Title: HTH-type transcriptional repressor NanR (nanR), Escherichia coli

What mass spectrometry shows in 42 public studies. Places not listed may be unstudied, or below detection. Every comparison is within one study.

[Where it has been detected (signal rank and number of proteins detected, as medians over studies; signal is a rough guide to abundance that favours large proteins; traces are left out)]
• cultured cells (Escherichia coli with Escherichia virus T7)  no. 1000 of 2700 (1 study)
• cultured cells  no. 1100 of 2000 (36 studies, middle half 1000 to 1300)
• cultured cells (Escherichia coli with Piromyces finnis)  no. 1100 of 1600 (1 study)
• cultured cells (Escherichia coli with Escherichia phage hildybeyeler)  no. 1500 of 2400 (1 study)
• biofilm  no. 1500 of 2400 (1 study)

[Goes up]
• human serum vs RPMI medium, 2 h [Escherichia coli clinical strain B36 cells]: 3.3-fold (n=6)
• 90 min outgrowth vs stationary phase (0 min) [Escherichia coli K-12 cells growing in LB]: 3.2-fold (n=2)
• sdsR deletion vs wild type [Escherichia coli K-12 MG1655 cells grown in Gutnick minimal medium and nitrogen-starved for 24 h]: 1.3-fold (n=3)
• nitroxoline-resistant mutant M10 vs wild type [Escherichia coli ATCC 25922 grown to early stationary phase in Mueller-Hinton broth]: 1.8-fold (n=4)
• 5x rnpA49 amplification vs rnpA49 parent, both at 40 C [Escherichia coli K-12 MG1655 cultures]: 1.3-fold (n=2)
• stationary phase (22 h) vs exponential phase (3 h) [Escherichia coli BLR(DE3) cells grown in Luria Bertani broth]: 1.7-fold (n=5)

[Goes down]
• editing-deficient IleRS vs wild-type IleRS, both with clpB deletion and valine added [Escherichia coli K-12 cells]: 1.6-fold (n=4)
• editing-deficient IleRS vs wild-type IleRS, both with clpB deletion and norvaline added [Escherichia coli K-12 cells]: 1.6-fold (n=4)
• hfq deletion vs wild type [Escherichia coli K-12 MG1655 cells grown in Gutnick minimal medium and nitrogen-starved for 24 h]: 1.3-fold (n=3)

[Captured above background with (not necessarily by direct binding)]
• Resc4 pull-down vs column without bait [soluble lysate of Escherichia coli on Ni-NTA columns]: quantified only in Resc4 bait (n=2)
• DXPS-ABP 1 adduct pull-down vs biotin control [pull-downs from Escherichia coli MG1655 lysate with immobilized DXPS-ABP 1 adducts]: 3.2-fold (n=3, technical repeats)